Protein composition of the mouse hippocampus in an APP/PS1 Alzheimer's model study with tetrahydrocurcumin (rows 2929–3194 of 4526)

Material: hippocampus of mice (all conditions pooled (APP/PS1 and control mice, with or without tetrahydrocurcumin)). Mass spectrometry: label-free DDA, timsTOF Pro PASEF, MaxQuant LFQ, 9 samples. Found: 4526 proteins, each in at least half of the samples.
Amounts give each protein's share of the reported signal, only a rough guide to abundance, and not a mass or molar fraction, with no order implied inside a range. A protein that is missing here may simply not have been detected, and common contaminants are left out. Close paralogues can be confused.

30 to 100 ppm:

| symbol | protein name |
| --- | --- |
| Acbd3 | Golgi resident protein GCP60 |
| Acsl5 | Long-chain-fatty-acid--CoA ligase 5 |
| Aftph | Aftiphilin |
| Aifm3 | Apoptosis-inducing factor 3 |
| Ankrd17 | Ankyrin repeat domain-containing protein 17 |
| Ap3b1 | AP-3 complex subunit beta-1 |
| Babam2 | BRISC and BRCA1-A complex member 2 |
| Bckdk | Branched-chain alpha-ketoacid dehydrogenase kinase |
| Bid | BH3-interacting domain death agonist |
| Bpgm | Bisphosphoglycerate mutase |
| Brox | BRO1 domain-containing protein BROX |
| Cacnb2 | Voltage-dependent L-type calcium channel subunit beta-2 |
| Cbs | Cystathionine beta-synthase |
| Ccny | Cyclin-Y |
| Celf1 | CUGBP Elav-like family member 1 |
| Cers1 | Ceramide synthase 1 |
| Cfap418 | Cilia- and flagella-associated protein 418 |
| Chm | Rab proteins geranylgeranyltransferase component A 1 |
| Col4a2 | Collagen alpha-2(IV) chain |
| Crot | Peroxisomal carnitine O-octanoyltransferase |
| Dcakd | Dephospho-CoA kinase domain-containing protein |
| Dop1b | Protein DOP1B |
| Dpp9 | Dipeptidyl peptidase 9 |
| Dync2h1 | Cytoplasmic dynein 2 heavy chain 1 |
| Eef1e1 | Eukaryotic translation elongation factor 1 epsilon-1 |
| Eif2b2 | Translation initiation factor eIF2B subunit beta |
| Eif3k | Eukaryotic translation initiation factor 3 subunit K |
| Epha6 | Ephrin type-A receptor 6 |
| Fam81a | Protein FAM81A |
| Fez1 | Fasciculation and elongation protein zeta-1 |
| Fkbp15 | FK506-binding protein 15 |
| Frmd4a | FERM domain-containing protein 4A |
| Frrs1l | DOMON domain-containing protein FRRS1L |
| Fundc2 | FUN14 domain-containing protein 2 |
| Galnt16 | Polypeptide N-acetylgalactosaminyltransferase 16 |
| Gdpgp1 | GDP-D-glucose phosphorylase 1 |
| Gemin5 | Gem-associated protein 5 |
| Gfus | GDP-L-fucose synthase |
| Grip1 | Glutamate receptor-interacting protein 1 |
| Hexa | Beta-hexosaminidase subunit alpha |
| Ipo11 | Importin-11 |
| Isca1 | Iron-sulfur cluster assembly 1 homolog, mitochondrial |
| Isoc1 | Isochorismatase domain-containing protein 1 |
| Jph3 | Junctophilin-3 |
| Katnal1 | Katanin p60 ATPase-containing subunit A-like 1 |
| Kcna4 | Potassium voltage-gated channel subfamily A member 4 |
| Kcnj10 | ATP-sensitive inward rectifier potassium channel 10 |
| Kcnj6 | G protein-activated inward rectifier potassium channel 2 |
| Lcp1 | Plastin-2 |
| Lmbrd2 | G-protein coupled receptor-associated protein LMBRD2 |
| Lpgat1 | Acyl-CoA:lysophosphatidylglycerol acyltransferase 1 |
| Lrp1b | Low-density lipoprotein receptor-related protein 1B |
| Lsm2 | U6 snRNA-associated Sm-like protein LSm2 |
| Lynx1 | Ly-6/neurotoxin-like protein 1 |
| Lyst | Lysosomal-trafficking regulator |
| Mapk8 | Mitogen-activated protein kinase 8 |
| Mboat7 | Membrane-bound acylglycerophosphatidylinositol O-acyltransferase MBOAT7 |
| Miga2 | Mitoguardin 2 |
| Mios | GATOR2 complex protein MIOS |
| Mipep | Mitochondrial intermediate peptidase |
| Mms19 | MMS19 nucleotide excision repair protein homolog |
| Mocs3 | Adenylyltransferase and sulfurtransferase MOCS3 |
| Mpdz | Multiple PDZ domain protein |
| Mri1 | Methylthioribose-1-phosphate isomerase |
| Mrpl38 | Large ribosomal subunit protein mL38 |
| Mrpl49 | Large ribosomal subunit protein mL49 |
| Mrs2 | Magnesium transporter MRS2 homolog, mitochondrial |
| Mtatp6 | ATP synthase F(0) complex subunit a |
| Mterf2 | Transcription termination factor 2, mitochondrial |
| Mtrex | Exosome RNA helicase MTR4 |
| Naa10 | N-alpha-acetyltransferase 10 |
| Naga | Alpha-N-acetylgalactosaminidase |
| Napepld | N-acyl-phosphatidylethanolamine-hydrolyzing phospholipase D |
| Ncbp1 | Nuclear cap-binding protein subunit 1 |
| Ncoa5 | Nuclear receptor coactivator 5 |
| Nlgn4l | Neuroligin 4-like |
| Nudcd3 | NudC domain-containing protein 3 |
| Nudt9 | ADP-ribose pyrophosphatase, mitochondrial |
| Osbp2 | Oxysterol-binding protein 2 |
| Otud6b | Deubiquitinase OTUD6B |
| Pbdc1 | Protein PBDC1 |
| Pcdhga4 | Protocadherin gamma-A4 |
| Peak1 | Inactive tyrosine-protein kinase PEAK1 |
| Pigs | GPI-anchor transamidase component PIGS |
| Plpp6 | Polyisoprenoid diphosphate/phosphate phosphohydrolase PLPP6 |
| Pnpla8 | Calcium-independent phospholipase A2-gamma |
| Pnpt1 | Polyribonucleotide nucleotidyltransferase 1, mitochondrial |
| Prkag2 | 5'-AMP-activated protein kinase subunit gamma-2 |
| Prrt1 | Proline-rich transmembrane protein 1 |
| Ptbp1 | Polypyrimidine tract-binding protein 1 |
| Ptcd3 | Small ribosomal subunit protein mS39 |
| Ptgr3 | Prostaglandin reductase-3 |
| Ptpmt1 | Phosphatidylglycerophosphatase and protein-tyrosine phosphatase 1 |
| Ptprj | Receptor-type tyrosine-protein phosphatase eta |
| Pum1 | Pumilio homolog 1 |
| Q8C3W1 | Uncharacterized protein C1orf198 homolog |
| Qrsl1 | Glutamyl-tRNA(Gln) amidotransferase subunit A, mitochondrial |
| Rab15 | Ras-related protein Rab-15 |
| Rab31 | Ras-related protein Rab-31 |
| Rab4a | Ras-related protein Rab-4A |
| Ralbp1 | RalA-binding protein 1 |
| Ranbp3 | Ran-binding protein 3 |
| Rc3h1 | Roquin-1 |
| Reps1 | RalBP1-associated Eps domain-containing protein 1 |
| Retreg2 | Reticulophagy regulator 2 |
| Rheb | GTP-binding protein Rheb |
| Rpl31 | Large ribosomal subunit protein eL31 |
| Rps6ka5 | Ribosomal protein S6 kinase alpha-5 |
| Samhd1 | Deoxynucleoside triphosphate triphosphohydrolase SAMHD1 |
| Sbds | Ribosome maturation protein SBDS |
| Selenot | Thioredoxin reductase-like selenoprotein T |
| Septin10 | Septin-10 |
| Serpina1d | Alpha-1-antitrypsin 1-4 |
| Serpini1 | Neuroserpin |
| Sf3b5 | Splicing factor 3B subunit 5 |
| Shc3 | SHC-transforming protein 3 |
| Smarcd1 | SWI/SNF-related matrix-associated actin-dependent regulator of chromatin subfamily D member 1 |
| Smcr8 | Guanine nucleotide exchange protein SMCR8 |
| Sncg | Gamma-synuclein |
| Snrk | SNF-related serine/threonine-protein kinase |
| Snx16 | Sorting nexin-16 |
| Sphk2 | Sphingosine kinase 2 |
| Spon1 | Spondin-1 |
| Spryd4 | SPRY domain-containing protein 4 |
| Sri | Sorcin |
| Srrt | Serrate RNA effector molecule homolog |
| Supv3l1 | ATP-dependent RNA helicase SUPV3L1, mitochondrial |
| Tbce | Tubulin-specific chaperone E |
| Tiam2 | Rho guanine nucleotide exchange factor TIAM2 |
| Timm23 | Mitochondrial import inner membrane translocase subunit Tim23 |
| Tmcc2 | Transmembrane and coiled-coil domains protein 2 |
| Tnpo1 | Transportin-1 |
| Trappc1 | Trafficking protein particle complex subunit 1 |
| Trip12 | E3 ubiquitin-protein ligase TRIP12 |
| Tuba8 | Tubulin alpha-8 chain |
| U2surp | U2 snRNP-associated SURP motif-containing protein |
| Ube2q1 | Ubiquitin-conjugating enzyme E2 Q1 |
| Ubr3 | E3 ubiquitin-protein ligase UBR3 |
| Usp11 | Ubiquitin carboxyl-terminal hydrolase 11 |
| Vars2 | Valine--tRNA ligase, mitochondrial |
| Vps36 | Vacuolar protein-sorting-associated protein 36 |
| Vps4b | Vacuolar protein sorting-associated protein 4B |

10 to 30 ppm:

| gene name | description |
| --- | --- |
| Acp6 | Lysophosphatidic acid phosphatase type 6 |
| Adcy5 | Adenylate cyclase type 5 |
| Agpat4 | 1-acyl-sn-glycerol-3-phosphate acyltransferase delta |
| Aida | Axin interactor, dorsalization-associated protein |
| Aktip | AKT-interacting protein |
| Amt | Aminomethyltransferase, mitochondrial |
| Ankmy2 | Ankyrin repeat and MYND domain-containing protein 2 |
| Arpc1b | Actin-related protein 2/3 complex subunit 1B |
| Atg16l1 | Autophagy-related protein 16-1 |
| Atrx | Transcriptional regulator ATRX |
| Bcap29 | B-cell receptor-associated protein 29 |
| Bcar1 | Breast cancer anti-estrogen resistance protein 1 |
| Bckdhb | 2-oxoisovalerate dehydrogenase subunit beta, mitochondrial |
| Ca14 | Carbonic anhydrase 14 |
| Cacng2 | Voltage-dependent calcium channel gamma-2 subunit |
| Cd38 | ADP-ribosyl cyclase/cyclic ADP-ribose hydrolase 1 |
| Chrm1 | Muscarinic acetylcholine receptor M1 |
| Cirbp | Cold-inducible RNA-binding protein |
| Clcn2 | Chloride channel protein 2 |
| Clcn4 | H(+)/Cl(-) exchange transporter 4 |
| Clec2l | C-type lectin domain family 2 member L |
| Cntn3 | Contactin-3 |
| Commd5 | COMM domain-containing protein 5 |
| Crhbp | Corticotropin-releasing factor-binding protein |
| Csnk1a1 | Casein kinase I isoform alpha |
| Ctbp2 | C-terminal-binding protein 2 |
| Ctsa | Lysosomal protective protein |
| Czib | CXXC motif containing zinc binding protein |
| Dcaf7 | DDB1- and CUL4-associated factor 7 |
| Ddx46 | Probable ATP-dependent RNA helicase DDX46 |
| Dek | Protein DEK |
| Depdc5 | GATOR1 complex protein DEPDC5 |
| Dpm1 | Dolichol-phosphate mannosyltransferase subunit 1 |
| Dtymk | Thymidylate kinase |
| Eif2a | Eukaryotic translation initiation factor 2A |
| Ermp1 | Endoplasmic reticulum metallopeptidase 1 |
| Fn3k | Fructosamine-3-kinase |
| Fuom | Fucose mutarotase |
| Gatb | Glutamyl-tRNA(Gln) amidotransferase subunit B, mitochondrial |
| Ggct | Gamma-glutamylcyclotransferase |
| Gmpr2 | GMP reductase 2 |
| Gpc5 | Glypican-5 |
| Gpt | Alanine aminotransferase 1 |
| Grik2 | Glutamate receptor ionotropic, kainate 2 |
| Gsdme | Gasdermin-E |
| Hecw2 | E3 ubiquitin-protein ligase HECW2 |
| Higd1a | HIG1 domain family member 1A, mitochondrial |
| Kyat1 | Kynurenine--oxoglutarate transaminase 1 |
| Lama2 | Laminin subunit alpha-2 |
| Lsm12 | Protein LSM12 |
| Lyrm4 | LYR motif-containing protein 4 |
| Mcam | Cell surface glycoprotein MUC18 |
| Mrpl21 | Large ribosomal subunit protein bL21m |
| Mrpl37 | Large ribosomal subunit protein mL37 |
| Mrps31 | Small ribosomal subunit protein mS31 |
| Mrps34 | Small ribosomal subunit protein mS34 |
| Mrtfb | Myocardin-related transcription factor B |
| Mtmr7 | Phosphatidylinositol-3-phosphate phosphatase MTMR7 |
| Mydgf | Myeloid-derived growth factor |
| Naa25 | N-alpha-acetyltransferase 25, NatB auxiliary subunit |
| Naaa | N-acylethanolamine-hydrolyzing acid amidase |
| Nck1 | SH2/SH3 adapter protein Nck1 |
| Nsg2 | Neuronal vesicle trafficking-associated protein 2 |
| Ntng1 | Netrin-G1 |
| Nup98 | Nuclear pore complex protein Nup98-Nup96 |
| Ogfr | Opioid growth factor receptor |
| Oxsr1 | Serine/threonine-protein kinase OSR1 |
| Pacs2 | Phosphofurin acidic cluster sorting protein 2 |
| Parva | Alpha-parvin |
| Pde10a | cAMP and cAMP-inhibited cGMP 3',5'-cyclic phosphodiesterase 10A |
| Pde6d | Retinal rod rhodopsin-sensitive cGMP 3',5'-cyclic phosphodiesterase subunit delta |
| Pfdn2 | Prefoldin subunit 2 |
| Pgam5 | Serine/threonine-protein phosphatase PGAM5, mitochondrial |
| Pi4k2a | Phosphatidylinositol 4-kinase type 2-alpha |
| Pigt | GPI-anchor transamidase component PIGT |
| Plbd2 | Putative phospholipase B-like 2 |
| Plrg1 | Pleiotropic regulator 1 |
| Ppp1r11 | E3 ubiquitin-protein ligase PPP1R11 |
| Ppp1r12c | Protein phosphatase 1 regulatory subunit 12C |
| Prkcd | Protein kinase C delta type |
| Pts | 6-pyruvoyl tetrahydrobiopterin synthase |
| Rabgap1l | Rab GTPase-activating protein 1-like |
| Rabgef1 | Rab5 GDP/GTP exchange factor |
| Rac3 | Ras-related C3 botulinum toxin substrate 3 |
| Rad23a | UV excision repair protein RAD23 homolog A |
| Rgs20 | Regulator of G-protein signaling 20 |
| Rims2 | Regulating synaptic membrane exocytosis protein 2 |
| Rnf31 | E3 ubiquitin-protein ligase RNF31 |
| Rpl13 | Large ribosomal subunit protein eL13 |
| Rps19 | Small ribosomal subunit protein eS19 |
| Rragc | Ras-related GTP-binding protein C |
| Rusf1 | RUS family member 1 |
| Scn1a | Sodium channel protein type 1 subunit alpha |
| Scrn2 | Secernin-2 |
| Sdk2 | Protein sidekick-2 |
| Shoc2 | Leucine-rich repeat protein SHOC-2 |
| Slc25a35 | Solute carrier family 25 member 35 |
| Smg1 | Serine/threonine-protein kinase SMG1 |
| Spock2 | Testican-2 |
| Sqor | Sulfide:quinone oxidoreductase, mitochondrial |
| Surf4 | Surfeit locus protein 4 |
| Tbc1d15 | TBC1 domain family member 15 |
| Tbc1d17 | TBC1 domain family member 17 |
| Tbc1d8b | TBC1 domain family member 8B |
| Tbl2 | Transducin beta-like protein 2 |
| Tcp11l1 | T-complex protein 11-like protein 1 |
| Tgfbrap1 | Transforming growth factor-beta receptor-associated protein 1 |
| Tmcc1 | Transmembrane and coiled-coil domains protein 1 |
| Tmem35a | Novel acetylcholine receptor chaperone |
| Tpmt | Thiopurine S-methyltransferase |
| Trappc2 | Trafficking protein particle complex subunit 2 |
| Trpc4 | Short transient receptor potential channel 4 |
| Ttc1 | Tetratricopeptide repeat protein 1 |
| Ubxn4 | UBX domain-containing protein 4 |
| Umps | Uridine 5'-monophosphate synthase |
| Unc5c | Netrin receptor UNC5C |
| Uqcc1 | Ubiquinol-cytochrome c reductase complex assembly factor 1 |
| Uqcc2 | Ubiquinol-cytochrome c reductase complex assembly factor 2 |
| Urod | Uroporphyrinogen decarboxylase |
| Usp19 | Ubiquitin carboxyl-terminal hydrolase 19 |
| Usp8 | Ubiquitin carboxyl-terminal hydrolase 8 |
| Vps39 | Vam6/Vps39-like protein |
| Vtn | Vitronectin |
| Xpot | Exportin-T |